== Glycine max GLYMA_07G006900 (Lipoxygenase) ==

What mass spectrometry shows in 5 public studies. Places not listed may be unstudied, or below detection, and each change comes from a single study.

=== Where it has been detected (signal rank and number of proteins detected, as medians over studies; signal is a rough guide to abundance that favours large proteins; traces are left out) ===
• leaf [rank 28 of 1800 (3 studies, 24 to 120)]
• leaf (Glycine max with Tetranychus urticae) [rank 29 of 840 (1 study)]
• root [rank 150 of 5500 (1 study)]
• tempeh (microbial community with Glycine max) [rank 600 of 1100 (1 study)]
• tofu [rank 710 of 1300 (1 study)]